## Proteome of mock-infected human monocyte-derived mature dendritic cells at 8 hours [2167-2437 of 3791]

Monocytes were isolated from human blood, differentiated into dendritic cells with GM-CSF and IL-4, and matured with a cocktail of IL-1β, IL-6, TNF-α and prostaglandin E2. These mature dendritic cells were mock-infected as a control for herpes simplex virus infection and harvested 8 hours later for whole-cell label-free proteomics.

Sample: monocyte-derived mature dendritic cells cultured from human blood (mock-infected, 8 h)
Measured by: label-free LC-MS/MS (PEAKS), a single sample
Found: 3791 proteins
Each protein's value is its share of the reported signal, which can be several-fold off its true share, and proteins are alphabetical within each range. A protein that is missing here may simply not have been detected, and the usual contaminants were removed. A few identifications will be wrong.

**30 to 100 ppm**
A0A0B4J203 – receptor protein-tyrosine kinase
ABCB8 – Mitochondrial potassium channel ATP-binding subunit
ABCF2 – ATP-binding cassette sub-family F member 2
ADD1 – Alpha-adducin
ALAS1 – 5-aminolevulinate synthase, non-specific, mitochondrial
ANKLE2 – Ankyrin repeat and LEM domain-containing protein 2
APAF1 – Apoptotic protease-activating factor 1
ARFGEF1 – Brefeldin A-inhibited guanine nucleotide-exchange protein 1
ARHGAP17 – Rho GTPase-activating protein 17
ARHGAP18 – Rho GTPase-activating protein 18
ARL3 – ADP-ribosylation factor-like protein 3
ATP6V0A1 – V-type proton ATPase 116 kDa subunit a 1
BAG2 – BAG family molecular chaperone regulator 2
BATF3 – Basic leucine zipper transcriptional factor ATF-like 3
BCL10 – B-cell lymphoma/leukemia 10
BIN1 – Myc box-dependent-interacting protein 1
BIVM-ERCC5 – BIVM-ERCC5 readthrough
BLOC1S1 – Biogenesis of lysosome-related organelles complex 1 subunit 1
BOLA2 – BolA-like protein 2
BUD31 – Protein BUD31 homolog
C6orf106 – Inflammation and lipid regulator with UBA-like and NBR1-like domains
CARS2 – Probable cysteine--tRNA ligase, mitochondrial
CBL – E3 ubiquitin-protein ligase CBL
CBX5 – Chromobox protein homolog 5
CCDC124 – Coiled-coil domain-containing protein 124
CD80 – T-lymphocyte activation antigen CD80
CD82 – CD82 antigen
CDK5 – Cyclin-dependent kinase 5
CERT1 – Ceramide transfer protein
CHUK – Inhibitor of nuclear factor kappa-B kinase subunit alpha
CIRBP – Cold-inducible RNA-binding protein
CLPTM1 – Putative lipid scramblase CLPTM1
CMAS – N-acylneuraminate cytidylyltransferase
CNN3 – Calponin-3
CSTF2 – Cleavage stimulation factor subunit 2
CTPS1 – CTP synthase 1
CUL2 – Cullin-2
CUL4A – Cullin-4A
DAP3 – Small ribosomal subunit protein mS29
DGKA – Diacylglycerol kinase alpha
DHRS4L1 – Putative dehydrogenase/reductase SDR family member 4-like 1
ELMOD2 – ELMO domain-containing protein 2
EPB41L3 – Band 4.1-like protein 3
ERMP1 – Endoplasmic reticulum metallopeptidase 1
FAM107B – Protein FAM107B
FBL – rRNA 2'-O-methyltransferase fibrillarin
GATD1 – Glutamine amidotransferase-like class 1 domain-containing protein 1
GIGYF2 – GRB10-interacting GYF protein 2
GIT1 – ARF GTPase-activating protein GIT1
GLTP – Glycolipid transfer protein
GOLT1B – Vesicle transport protein GOT1B
HDAC1 – Histone deacetylase 1
HDGFL2 – Hepatoma-derived growth factor-related protein 2
HELI – DNA replication helicase from Human herpesvirus 1
ICAM3 – Intercellular adhesion molecule 3
IGF2BP2 – Insulin-like growth factor 2 mRNA-binding protein 2
IVD – Isovaleryl-CoA dehydrogenase mitochondrial
KGD4 – Alpha-ketoglutarate dehydrogenase component 4
KIFBP – KIF-binding protein
LSM1 – U6 snRNA-associated Sm-like protein LSm1
LSM8 – LSM8 homolog U6 small nuclear RNA associated (S. cerevisiae) isoform CRA_a
MAGED2 – Melanoma-associated antigen D2
MCU – Calcium uniporter protein mitochondrial
MELTF – Melanotransferrin
MRPL49 – Large ribosomal subunit protein mL49
MRPS25 – Small ribosomal subunit protein mS25
MT-ND1 – NADH-ubiquinone oxidoreductase chain 1
MTA2 – Metastasis-associated protein MTA2
MTHFR – Methylenetetrahydrofolate reductase (NADPH)
MYG1 – MYG1 exonuclease
NAA50 – N-alpha-acetyltransferase 50
NCK1 – SH2/SH3 adapter protein NCK1
NDRG3 – Protein NDRG3
NDUFS4 – NADH dehydrogenase [ubiquinone] iron-sulfur protein 4, mitochondrial
NFU1 – NFU1 iron-sulfur cluster scaffold homolog, mitochondrial
NIF3L1 – NIF3-like protein 1
NUP155 – Nuclear pore complex protein Nup155
NUP50 – Nuclear pore complex protein Nup50
PALM2AKAP2 – PALM2-AKAP2 fusion protein
PAPSS1 – Bifunctional 3'-phosphoadenosine 5'-phosphosulfate synthase 1
PCNP – PEST proteolytic signal-containing nuclear protein
PDLIM7 – PDZ and LIM domain protein 7
PGM3 – Phosphoacetylglucosamine mutase
PIK3CA – Phosphatidylinositol 4,5-bisphosphate 3-kinase catalytic subunit alpha isoform
PIN1 – Peptidyl-prolyl cis-trans isomerase NIMA-interacting 1
PPP2R1B – Serine/threonine-protein phosphatase 2A 65 kDa regulatory subunit A beta isoform
PRKCA – Protein kinase C alpha type
PRPF4 – U4/U6 small nuclear ribonucleoprotein Prp4
PRPSAP2 – Phosphoribosyl pyrophosphate synthase-associated protein 2
PRRC2C – Protein PRRC2C
PTRH2 – Peptidyl-tRNA hydrolase 2 mitochondrial
QTRT1 – Queuine tRNA-ribosyltransferase catalytic subunit 1
RABGAP1L – Rab GTPase-activating protein 1-like
RBM12 – RNA-binding protein 12
RDX – Radixin
RMDN1 – Regulator of microtubule dynamics protein 1
ROCK1 – Rho-associated protein kinase 1
RUFY3 – Protein RUFY3
SAP30BP – SAP30-binding protein
SCAMP1 – Secretory carrier-associated membrane protein 1
SCIN – Scinderin
SCRN1 – Secernin-1
SELENOT – Selenoprotein T
SEPT10 – Septin-10
SIPA1L1 – Signal-induced proliferation-associated 1-like protein 1
SLC39A11 – Zinc transporter ZIP11
SMARCB1 – SWI/SNF-related matrix-associated actin-dependent regulator of chromatin subfamily B member 1
SORD – Sorbitol dehydrogenase
SRM – Spermidine synthase
SRSF9 – Serine/arginine-rich splicing factor 9
STRN – Striatin
STRN3 – Striatin-3
STX8 – Syntaxin-8
SUMO1 – Small ubiquitin-related modifier 1
SUPT5H – Transcription elongation factor SPT5
TBK1 – Serine/threonine-protein kinase TBK1
TMED1 – Transmembrane emp24 domain-containing protein 1
TMPIT – Transmembrane protein 120A
TRAPPC11 – Trafficking protein particle complex subunit 11
TRAPPC12 – Trafficking protein particle complex subunit 12
TRMT1L – tRNA (guanine(27)-N(2))-dimethyltransferase
UL46 – Tegument protein UL46 from Human herpesvirus 1
UNC45A – Protein unc-45 homolog A
VPS36 – Vacuolar protein-sorting-associated protein 36
WDR37 – WD repeat-containing protein 37
ZC3H18 – Zinc finger CCCH domain-containing protein 18

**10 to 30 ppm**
ACAD9 – Complex I assembly factor ACAD9, mitochondrial
ACADSB – Short/branched chain specific acyl-CoA dehydrogenase, mitochondrial
ADAM9 – Disintegrin and metalloproteinase domain-containing protein 9
ADD3 – Gamma-adducin
ADI1 – Acireductone dioxygenase
ADPRS – ADP-ribosylhydrolase ARH3
AK4 – Adenylate kinase 4, mitochondrial
ALDH1A1 – Aldehyde dehydrogenase 1A1
AP1G2 – AP-1 complex subunit gamma-like 2
APOL2 – Apolipoprotein L2
ARHGAP30 – Rho GTPase-activating protein 30
ARMH3 – Armadillo-like helical domain-containing protein 3
ASL – Argininosuccinate lyase
AUP1 – Lipid droplet-regulating VLDL assembly factor AUP1
BABAM1 – BRISC and BRCA1-A complex member 1
BAG5 – BAG family molecular chaperone regulator 5
BCKDHB – 2-oxoisovalerate dehydrogenase subunit beta, mitochondrial
BIRC6 – Dual E2 ubiquitin-conjugating enzyme/E3 ubiquitin-protein ligase BIRC6
CALU – Calumenin
CD2AP – CD2-associated protein
CDK2 – Cyclin-dependent kinase 2
CDS2 – Phosphatidate cytidylyltransferase 2
CELF1 – CUG triplet repeat RNA binding protein 1 isoform CRA_c
CHERP – Calcium homeostasis endoplasmic reticulum protein
CHKB – Choline/ethanolamine kinase
CHMP6 – Charged multivesicular body protein 6
COPG2 – Coatomer subunit gamma-2
COPS7B – COP9 signalosome complex subunit 7b
COQ5 – 2-methoxy-6-polyprenyl-1,4-benzoquinol methylase, mitochondrial
CPSF3 – Cleavage and polyadenylation specificity factor subunit 3
CUL5 – Cullin-5
DBT – Lipoamide acyltransferase component of branched-chain alpha-keto acid dehydrogenase complex, mitochondrial
DENND10 – DENN domain-containing protein 10
DENND4B – DENN domain-containing protein 4B
DENR – Density-regulated protein
DRG1 – Developmentally-regulated GTP-binding protein 1
DTYMK – Thymidylate kinase
EML3 – Echinoderm microtubule associated protein like 3 isoform CRA_e
ENPP4 – Bis(5'-adenosyl)-triphosphatase ENPP4
FAHD2A – Oxaloacetate tautomerase FAHD2A, mitochondrial
FBXO7 – F-box only protein 7
FIP1L1 – Pre-mRNA 3'-end-processing factor FIP1
FTH1 – Ferritin heavy chain
GBF1 – Golgi-specific brefeldin A-resistance guanine nucleotide exchange factor 1
GOLGA2 – Golgin subfamily A member 2
GOLGA3 – Golgin subfamily A member 3
GOLPH3 – Golgi phosphoprotein 3
GPT – Alanine aminotransferase 1
GTF2I – General transcription factor II-I
HARS2 – Histidine--tRNA ligase, mitochondrial
HDAC6 – Protein deacetylase HDAC6
HIBCH – 3-hydroxyisobutyryl-CoA hydrolase, mitochondrial
HLA-E – HLA class I histocompatibility antigen, alpha chain E
HSPE1-MOB4 – HSPE1-MOB4 readthrough
IFT25 – Intraflagellar transport protein 25 homolog
INPP1 – Inositol polyphosphate 1-phosphatase
INPPL1 – Phosphatidylinositol 3,4,5-trisphosphate 5-phosphatase 2
ISYNA1 – Inositol-3-phosphate synthase 1
LANCL1 – Glutathione S-transferase LANCL1
MAIP1 – m-AAA protease-interacting protein 1, mitochondrial
MAN2C1 – Alpha-mannosidase 2C1
MAP2K2 – Dual specificity mitogen-activated protein kinase kinase 2
MAP3K7 – Mitogen-activated protein kinase kinase kinase 7
MFN2 – Mitofusin-2
MRPL37 – Large ribosomal subunit protein mL37
MRPL50 – Large ribosomal subunit protein mL50
MRPS31 – Small ribosomal subunit protein mS31
MT-ND5 – NADH-ubiquinone oxidoreductase chain 5
MTMR14 – Phosphatidylinositol-3,5-bisphosphate 3-phosphatase MTMR14
MTX1 – Metaxin-1
N4BP1 – NEDD4-binding protein 1
NADK2 – NAD kinase 2, mitochondrial
NAPG – Gamma-soluble NSF attachment protein
NDUFS2 – NADH dehydrogenase [ubiquinone] iron-sulfur protein 2, mitochondrial
NDUFS7 – NADH dehydrogenase [ubiquinone] iron-sulfur protein 7, mitochondrial
NEK9 – Serine/threonine-protein kinase Nek9
NEMF – Ribosome quality control complex subunit NEMF
NPEPL1 – Probable aminopeptidase NPEPL1
NUBP2 – Cytosolic Fe-S cluster assembly factor NUBP2
NUCB2 – Nucleobindin 2 isoform CRA_b
NUMB – Protein numb homolog
OS9 – Protein OS-9
PARP12 – Protein mono-ADP-ribosyltransferase PARP12
PARVB – Beta-parvin
PDHX – Pyruvate dehydrogenase protein X component, mitochondrial
PDS5B – Sister chromatid cohesion protein PDS5 homolog B
PEF1 – Peflin
PIK3R5 – Phosphoinositide 3-kinase regulatory subunit 5
PLRG1 – Pleiotropic regulator 1
POLR2B – DNA-directed RNA polymerase subunit beta
POLR2E – DNA-directed RNA polymerases I II and III subunit RPABC1
PPIL1 – Peptidyl-prolyl cis-trans isomerase-like 1
PPP1R21 – Protein phosphatase 1 regulatory subunit 21
PRAM1 – PML-RARA-regulated adapter molecule 1
PRPF31 – U4/U6 small nuclear ribonucleoprotein Prp31
PRPS1 – Ribose-phosphate pyrophosphokinase 1
PSTPIP2 – Proline-serine-threonine phosphatase-interacting protein 2
PUF60 – Poly(U)-binding-splicing factor PUF60
PWP1 – Periodic tryptophan protein 1 homolog
RABGAP1 – Rab GTPase-activating protein 1
RAE1 – mRNA export factor
RBM42 – RNA-binding protein 42
RBM47 – RNA-binding protein 47
RCN2 – Reticulocalbin-2
RIN3 – Ras and Rab interactor 3
RPL31 – Large ribosomal subunit protein eL31
SAFB – Scaffold attachment factor B1
SAFB2 – Scaffold attachment factor B2
SART3 – Spliceosome associated factor 3, U4/U6 recycling protein
SCYL2 – SCY1-like protein 2
SKIC2 – Superkiller complex protein 2
SMCR8 – Guanine nucleotide exchange protein SMCR8
SMNDC1 – Survival of motor neuron-related-splicing factor 30
SNAP29 – Synaptosomal-associated protein 29
SPAG7 – Sperm-associated antigen 7
SPTB – Spectrin beta chain, erythrocytic
SQLE – Squalene monooxygenase
STAG2 – Cohesin subunit SA-2
STX5 – Syntaxin-5
SULT1A3 – Sulfotransferase 1A3
TBC1D10B – TBC1 domain family member 10B
TBL1XR1 – F-box-like/WD repeat-containing protein TBL1XR1
TFCP2 – Alpha-globin transcription factor CP2
TIMM17B – Mitochondrial import inner membrane translocase subunit Tim17-B
TMEM165 – Transmembrane protein 165
TMEM30A – Cell cycle control protein 50A
TNS3 – Tensin-3
TOR3A – Torsin-3A
TPD52 – Tumor protein D52
TRAPPC1 – Trafficking protein particle complex subunit 1
TRAPPC4 – Trafficking protein particle complex subunit 4
TRIP12 – E3 ubiquitin-protein ligase TRIP12
TWF1 – Twinfilin-1
TXNDC9 – Thioredoxin domain-containing protein 9
UBE2O – (E3-independent) E2 ubiquitin-conjugating enzyme
USP47 – Ubiquitin carboxyl-terminal hydrolase 47
VCPIP1 – Deubiquitinating protein VCPIP1
VKORC1L1 – Vitamin K epoxide reductase complex subunit 1-like protein 1
VPS26B – Vacuolar protein sorting-associated protein 26B
VPS51 – Vacuolar protein sorting-associated protein 51 homolog
VTI1A – Vesicle transport through interaction with t-SNAREs homolog 1A
WNK1 – Serine/threonine-protein kinase WNK1
WTAP – Pre-mRNA-splicing regulator WTAP
YTHDF3 – YTH domain family member 3 isoform CRA_a
ZNF207 – BUB3-interacting and GLEBS motif-containing protein ZNF207